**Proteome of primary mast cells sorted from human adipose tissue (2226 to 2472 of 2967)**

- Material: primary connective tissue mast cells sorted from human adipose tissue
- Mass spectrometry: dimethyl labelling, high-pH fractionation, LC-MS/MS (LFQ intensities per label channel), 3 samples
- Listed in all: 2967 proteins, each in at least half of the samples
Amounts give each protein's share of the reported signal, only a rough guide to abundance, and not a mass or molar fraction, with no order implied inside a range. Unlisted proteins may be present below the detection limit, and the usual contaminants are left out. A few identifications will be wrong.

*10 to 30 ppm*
- Adipose-secreted signaling protein (ADISSP) [Q9GZN8]
- AP-1 complex subunit gamma-like 2 (AP1G2) [O75843]
- AP-3 complex subunit sigma-1 (AP3S1) [Q92572]
- BET1-like protein (BET1L) [Q9NYM9]
- Coiled-coil and C2 domain-containing protein 1B (CC2D1B) [Q5T0F9]
- CD48 antigen (CD48) [P09326]
- Cleavage stimulation factor subunit 2 (CSTF2) [P33240]
- CYFIP-related Rac1 interactor A (CYRIA) [Q9H0Q0]
- DAZ-associated protein 1 (DAZAP1) [Q96EP5]
- dCTP pyrophosphatase 1 (DCTPP1) [Q9H773]
- Phenylalanine--tRNA ligase alpha subunit (FARSA) [Q9Y285]
- Adenosine 5'-monophosphoramidase HINT3 (HINT3) [Q9NQE9]
- Heme oxygenase 2 (HMOX2) [P30519]
- Lysine-specific histone demethylase 1A (KDM1A) [O60341]
- Mitofusin-2 (MFN2) [O95140]
- Methylated-DNA--protein-cysteine methyltransferase (MGMT) [P16455]
- Metaxin-2 (MTX2) [O75431]
- NADH dehydrogenase [ubiquinone] 1 alpha subcomplex subunit 11 (NDUFA11) [Q86Y39]
- 28S rRNA (cytosine-C(5))-methyltransferase (NSUN5) [Q96P11]
- DNA-directed RNA polymerase II subunit RPB3 (POLR2C) [P19387]
- Inositol hexakisphosphate and diphosphoinositol-pentakisphosphate kinase 2 (PPIP5K2) [O43314]
- Serine/threonine-protein phosphatase 4 regulatory subunit 3A (PPP4R3A) [Q6IN85]
- Protein kinase C epsilon type (PRKCE) [Q02156]
- Interferon-inducible double-stranded RNA-dependent protein kinase activator A (PRKRA) [O75569]
- Proline-serine-threonine phosphatase-interacting protein 1 (PSTPIP1) [O43586]
- Ras-related protein R-Ras2 (RRAS2) [P62070]
- Amino acid transporter heavy chain SLC3A2 (SLC3A2) [P08195]
- Small nuclear ribonucleoprotein F (SNRPF) [P62306]
- Sorting nexin-17 (SNX17) [Q15036]
- Translocon-associated protein subunit delta (SSR4) [P51571]
- Protein SGT1 homolog (SUGT1) [Q9Y2Z0]
- Ubiquitin carboxyl-terminal hydrolase 39 (USP39) [Q53GS9]
- Vacuolar protein sorting-associated protein 4A (VPS4A) [Q9UN37]
- Zinc finger protein 22 (ZNF22) [P17026]
- Putative zinc finger protein 75C (ZNF75CP) [Q92670]

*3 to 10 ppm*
- Iron-sulfur clusters transporter ABCB7, mitochondrial (ABCB7) [O75027]
- Acetyl-coenzyme A synthetase 2-like, mitochondrial (ACSS1) [Q9NUB1]
- Actin-related protein 10 (ACTR10) [Q9NZ32]
- Acylphosphatase-1 (ACYP1) [P07311]
- Adenosine kinase (ADK) [P55263]
- CD166 antigen (ALCAM) [Q13740]
- Ankyrin repeat domain-containing protein 27 (ANKRD27) [Q96NW4]
- Methylthioribulose-1-phosphate dehydratase (APIP) [Q96GX9]
- Beta-2-glycoprotein 1 (APOH) [P02749]
- E3 ubiquitin-protein ligase ARIH1 (ARIH1) [Q9Y4X5]
- ADP-ribosylation factor-like protein 3 (ARL3) [P36405]
- Armadillo repeat-containing X-linked protein 3 (ARMCX3) [Q9UH62]
- Arginyl-tRNA--protein transferase 1 (ATE1) [O95260]
- Cysteine protease ATG4C (ATG4C) [Q96DT6]
- V-type proton ATPase subunit S1 (ATP6AP1) [Q15904]
- V-type proton ATPase 116 kDa subunit a 2 (ATP6V0A2) [Q9Y487]
- V-type proton ATPase subunit F (ATP6V1F) [Q16864]
- Bcl-2-like protein 13 (BCL2L13) [Q9BXK5]
- Bcl-2-associated transcription factor 1 (BCLAF1) [Q9NYF8]
- Biogenesis of lysosome-related organelles complex 1 subunit 4 (BLOC1S4) [Q9NUP1]
- BLOC-1-related complex subunit 6 (BORCS6) [Q96GS4]
- BRI3-binding protein (BRI3BP) [Q8WY22]
- B box and SPRY domain-containing protein (BSPRY) [Q5W0U4]
- C5a anaphylatoxin chemotactic receptor 1 (C5AR1) [P21730]
- Carbonic anhydrase 2 (CA2) [P00918]
- Voltage-dependent calcium channel subunit alpha-2/delta-2 (CACNA2D2) [Q9NY47]
- Calpain-7 (CAPN7) [Q9Y6W3]
- Caspase-6 (CASP6) [P55212]
- Coiled-coil domain-containing protein 127 (CCDC127) [Q96BQ5]
- PAT complex subunit CCDC47 (CCDC47) [Q96A33]
- SLAM family member 5 (CD84) [Q9UIB8]
- Cell division cycle protein 27 homolog (CDC27) [P30260]
- Carboxymethylenebutenolidase homolog (CMBL) [Q96DG6]
- Centriolin (CNTRL) [Q7Z7A1]
- Conserved oligomeric Golgi complex subunit 3 (COG3) [Q96JB2]
- COMM domain-containing protein 8 (COMMD8) [Q9NX08]
- Coatomer subunit gamma-2 (COPG2) [Q9UBF2]
- Coatomer subunit zeta-1 (COPZ1) [P61923]
- Cytochrome c oxidase assembly protein COX20, mitochondrial (COX20) [Q5RI15]
- Cytokine receptor-like factor 3 (CRLF3) [Q8IUI8]
- Casein kinase II subunit alpha' (CSNK2A2) [P19784]
- Cleavage stimulation factor subunit 3 (CSTF3) [Q12996]
- Cullin-1 (CUL1) [Q13616]
- Homeobox protein cut-like 1 (CUX1) [P39880]
- CWF19-like protein 1 (CWF19L1) [Q69YN2]
- Cytochrome b-245 chaperone 1 (CYBC1) [Q9BQA9]
- DDB1- and CUL4-associated factor 7 (DCAF7) [P61962]
- Deoxycytidylate deaminase (DCTD) [P32321]
- Density-regulated protein (DENR) [O43583]
- ATP synthase subunit s, mitochondrial (DMAC2L) [Q99766]
- DnaJ homolog subfamily B member 1 (DNAJB1) [P25685]
- Dedicator of cytokinesis protein 7 (DOCK7) [Q96N67]
- Protein Dr1 (DR1) [Q01658]
- Developmentally-regulated GTP-binding protein 1 (DRG1) [Q9Y295]
- Developmentally-regulated GTP-binding protein 2 (DRG2) [P55039]
- D-aminoacyl-tRNA deacylase 1 (DTD1) [Q8TEA8]
- Cytoplasmic dynein 1 light intermediate chain 2 (DYNC1LI2) [O43237]
- Probable rRNA-processing protein EBP2 (EBNA1BP2) [Q99848]
- Enoyl-CoA hydratase domain-containing protein 3, mitochondrial (ECHDC3) [Q96DC8]
- Proteasome adapter and scaffold protein ECM29 (ECPAS) [Q5VYK3]
- Eukaryotic translation initiation factor 4H (EIF4H) [Q15056]
- Eukaryotic translation initiation factor 5B (EIF5B) [O60841]
- Very long chain fatty acid elongase 1 (ELOVL1) [Q9BW60]
- Endoplasmic reticulum membrane protein complex subunit 7 (EMC7) [Q9NPA0]
- Endoplasmic reticulum aminopeptidase 2 (ERAP2) [Q6P179]
- Exosome complex component MTR3 (EXOSC6) [Q5RKV6]
- Exosome complex component RRP43 (EXOSC8) [Q96B26]
- FH1/FH2 domain-containing protein 1 (FHOD1) [Q9Y613]
- Acidic fibroblast growth factor intracellular-binding protein (FIBP) [O43427]
- Protein farnesyltransferase/geranylgeranyltransferase type-1 subunit alpha (FNTA) [P49354]
- Alpha-ketoglutarate-dependent dioxygenase FTO (FTO) [Q9C0B1]
- Frataxin, mitochondrial (FXN) [Q16595]
- Ras GTPase-activating protein-binding protein 2 (G3BP2) [Q9UN86]
- Cyclin-G-associated kinase (GAK) [O14976]
- Grancalcin (GCA) [P28676]
- Glycine cleavage system H protein, mitochondrial (GCSH) [P23434]
- Ganglioside-induced differentiation-associated protein 1 (GDAP1) [Q8TB36]
- Elongation factor G, mitochondrial (GFM1) [Q96RP9]
- ADP-ribosylation factor-binding protein GGA1 (GGA1) [Q9UJY5]
- ADP-ribosylation factor-binding protein GGA3 (GGA3) [Q9NZ52]
- Growth hormone-inducible transmembrane protein (GHITM) [Q9H3K2]
- Glycerol kinase (GK/GK3) [P32189]
- Beta-galactosidase-1-like protein (GLB1L) [Q6UWU2]
- Histone deacetylase 2 (HDAC2) [Q92769]
- Protein Hikeshi (HIKESHI) [Q53FT3]
- Protein Hook homolog 3 (HOOK3) [Q86VS8]
- Serine protease HTRA2, mitochondrial (HTRA2) [O43464]
- Voltage-gated hydrogen channel 1 (HVCN1) [Q96D96]
- Antiviral innate immune response effector IFIT1 (IFIT1) [P09914]
- Immunoglobulin heavy constant gamma 3 (IGHG3) [P01860]
- Immunoglobulin heavy constant mu (IGHM) [P01871]
- Protein IMPACT (IMPACT) [Q9P2X3]
- Importin-4 (IPO4) [Q8TEX9]
- Inositol 1,4,5-triphosphate receptor associated 2 (IRAG2) [Q12912]
- Integrin alpha-V (ITGAV) [P06756]
- Integrin alpha-X (ITGAX) [P20702]
- Inosine triphosphate pyrophosphatase (ITPA) [Q9BY32]
- Importin subunit alpha-4 (KPNA3) [O00505]
- Lymphocyte antigen 75 (LY75) [O60449]
- Mitochondrial fission factor (MFF) [Q9GZY8]
- Major facilitator superfamily domain-containing protein 10 (MFSD10) [Q14728]
- Protein MIX23 (MIX23) [Q4VC31]
- Mitochondrial pyruvate carrier 2 (MPC2) [O95563]
- Large ribosomal subunit protein mL38 (MRPL38) [Q96DV4]
- Small ribosomal subunit protein mS23 (MRPS23) [Q9Y3D9]
- DNA mismatch repair protein Msh2 (MSH2) [P43246]
- RNA-binding protein Musashi homolog 2 (MSI2) [Q96DH6]
- ATP synthase F(0) complex subunit a (MT-ATP6) [P00846]
- Metallothionein-1X (MT1X) [P80297]
- Mitochondrial fission regulator 1-like (MTFR1L) [Q9H019]
- Exosome RNA helicase MTR4 (MTREX) [P42285]
- Neurobeachin (NBEA) [Q8NFP9]
- NADH dehydrogenase [ubiquinone] 1 alpha subcomplex subunit 6 (NDUFA6) [P56556]
- NADH dehydrogenase [ubiquinone] 1 beta subcomplex subunit 11, mitochondrial (NDUFB11) [Q9NX14]
- NADH dehydrogenase [ubiquinone] iron-sulfur protein 4, mitochondrial (NDUFS4) [O43181]
- Adaptin ear-binding coat-associated protein 2 (NECAP2) [Q9NVZ3]
- Negative elongation factor B (NELFB) [Q8WX92]
- Nexilin (NEXN) [Q0ZGT2]
- Nuclear factor of activated T-cells, cytoplasmic 2 (NFATC2) [Q13469]
- NF-X1-type zinc finger protein NFXL1 (NFXL1) [Q6ZNB6]
- Nucleolar complex protein 2 homolog (NOC2L) [Q9Y3T9]
- Neuroplastin (NPTN) [Q9Y639]
- Cytosolic purine 5'-nucleotidase (NT5C2) [P49902]
- NudC domain-containing protein 2 (NUDCD2) [Q8WVJ2]
- Acyl-coenzyme A diphosphatase NUDT19 (NUDT19) [A8MXV4]
- Diphosphoinositol polyphosphate phosphohydrolase 1 (NUDT3) [O95989]
- Nuclear pore complex protein Nup214 (NUP214) [P35658]
- Inactive ubiquitin thioesterase OTULINL (OTULINL) [Q9NUU6]
- Peroxisomal membrane protein 11B (PEX11B) [O96011]
- Peroxisomal biogenesis factor 19 (PEX19/DCAF8) [P40855]
- 6-phosphofructo-2-kinase/fructose-2,6-bisphosphatase 2 (PFKFB2) [O60825]
- Glycerol-3-phosphate phosphatase (PGP) [A6NDG6]
- 5-phosphohydroxy-L-lysine phospho-lyase (PHYKPL) [Q8IUZ5]
- Phosphoinositide 3-kinase regulatory subunit 4 (PIK3R4) [Q99570]
- Phosphatidylinositol 5-phosphate 4-kinase type-2 beta (PIP4K2B) [P78356]
- Serine/threonine-protein kinase N1 (PKN1) [Q16512]
- Inactive phospholipase C-like protein 1 (PLCL1) [Q15111]
- Pleiotropic regulator 1 (PLRG1) [O43660]
- DNA-directed RNA polymerase II subunit RPB7 (POLR2G) [P62487]
- Peptidyl-prolyl cis-trans isomerase-like 3 (PPIL3) [Q9H2H8]
- Protein phosphatase 1 regulatory subunit 12A (PPP1R12A) [O14974]
- Serine/threonine-protein phosphatase 2B catalytic subunit beta isoform (PPP3CB) [P16298]
- PRCP [E9PR42]
- PC4 and SFRS1-interacting protein (PSIP1) [O75475]
- Prostaglandin reductase 3 (PTGR3) [Q8N4Q0]
- Tyrosine-protein phosphatase non-receptor type 9 (PTPN9) [P43378]
- Peptidyl-tRNA hydrolase 2, mitochondrial (PTRH2) [Q9Y3E5]
- Transcriptional regulator protein Pur-beta (PURB) [Q96QR8]
- Rab3 GTPase-activating protein catalytic subunit (RAB3GAP1) [Q15042]
- Ras-related protein Rab-4B (RAB4B) [P61018]
- Rab GTPase-activating protein 1 (RABGAP1) [Q9Y3P9]
- Ankycorbin (RAI14) [Q9P0K7]
- Ras GTPase-activating protein 3 (RASA3) [Q14644]
- RNA-binding protein 15 (RBM15) [Q96T37]
- Radixin (RDX) [P35241]
- RalBP1-associated Eps domain-containing protein 1 (REPS1) [Q96D71]
- Regulator of microtubule dynamics protein 3 (RMDN3) [Q96TC7]
- mRNA cap guanine-N(7) methyltransferase (RNMT) [O43148]
- Large ribosomal subunit protein eL38 (RPL38) [P63173]
- RWD domain-containing protein 1 (RWDD1) [Q9H446]
- SCY1-like protein 2 (SCYL2) [Q6P3W7]
- Serpin H1 (SERPINH1) [P50454]
- SH3 domain-binding protein 1 (SH3BP1/BARGIN) [Q9Y3L3]
- Signal-induced proliferation-associated protein 1 (SIPA1) [Q96FS4]
- Electrogenic aspartate/glutamate antiporter SLC25A13, mitochondrial (SLC25A13) [Q9UJS0]
- SWI/SNF-related matrix-associated actin-dependent regulator of chromatin subfamily B member 1 (SMARCB1) [Q12824]
- Survival of motor neuron-related-splicing factor 30 (SMNDC1) [O75940]
- WD40 repeat-containing protein SMU1 (SMU1) [Q2TAY7]
- Synaptosomal-associated protein 29 (SNAP29) [O95721]
- Vacuolar-sorting protein SNF8 (SNF8) [Q96H20]
- U1 small nuclear ribonucleoprotein C (SNRPC) [P09234]
- Sorting nexin-8 (SNX8) [Q9Y5X2]
- Transcription factor Sp3 (SP3) [Q02447]
- Signal peptide peptidase-like 2A (SPPL2A) [Q8TCT8]
- Spermidine synthase (SRM) [P19623]
- Signal-transducing adaptor protein 1 (STAP1) [Q9ULZ2]
- Inactive C-alpha-formylglycine-generating enzyme 2 (SUMF2) [Q8NBJ7]
- Surfeit locus protein 4 (SURF4) [O15260]
- Synapse-associated protein 1 (SYAP1) [Q96A49]
- Synaptotagmin-like protein 4 (SYTL4) [Q96C24]
- TATA-binding protein-associated factor 2N (TAF15) [Q92804]
- Deoxyribonuclease TATDN1 (TATDN1) [Q6P1N9]
- TBC1 domain family member 13 (TBC1D13) [Q9NVG8]
- TBC1 domain family member 17 (TBC1D17) [Q9HA65]
- Testin (TES) [Q9UGI8]
- Testis-expressed protein 264 (TEX264) [Q9Y6I9]
- THO complex subunit 2 (THOC2) [Q8NI27]
- Thimet oligopeptidase (THOP1) [P52888]
- Transducin-like enhancer protein 3 (TLE3) [Q04726]
- Transmembrane protein 120A (TMEM120A) [Q9BXJ8]
- Mechanosensitive cation channel TMEM63A (TMEM63A) [O94886]
- Trimethyllysine dioxygenase, mitochondrial (TMLHE) [Q9NVH6]
- DNA topoisomerase 1 (TOP1) [P11387]
- Two pore channel protein 1 (TPCN1) [Q9ULQ1]
- Tumor necrosis factor receptor type 1-associated DEATH domain protein (TRADD) [Q15628]
- E3 ubiquitin-protein ligase TRIM38 (TRIM38) [O00635]
- Alpha-taxilin (TXLNA) [P40222]
- U2 snRNP-associated SURP motif-containing protein (U2SURP) [O15042]
- Ubiquitin-associated protein 2-like (UBAP2L) [Q14157]
- Ubiquitin-conjugating enzyme E2 K (UBE2K) [P61086]
- Ubiquitin-conjugating enzyme E2 Z (UBE2Z) [Q9H832]
- Ubiquitin-protein ligase E3A (UBE3A) [Q05086]
- UBX domain-containing protein 7 (UBXN7) [O94888]
- Ubiquitin carboxyl-terminal hydrolase isozyme L3 (UCHL3) [P15374]
- Ufm1-specific protease 2 (UFSP2) [Q9NUQ7]
- Vacuolar ATPase assembly integral membrane protein VMA21 (VMA21) [Q3ZAQ7]
- Vacuole membrane protein 1 (VMP1) [Q96GC9]
- Vacuolar protein-sorting-associated protein 25 (VPS25) [Q9BRG1]
- Vacuolar protein sorting-associated protein 37B (VPS37B) [Q9H9H4]
- WASH complex subunit 3 (WASHC3) [Q9Y3C0]
- WD repeat-containing protein 82 (WDR82) [Q6UXN9]
- Zinc finger RNA-binding protein (ZFR) [Q96KR1]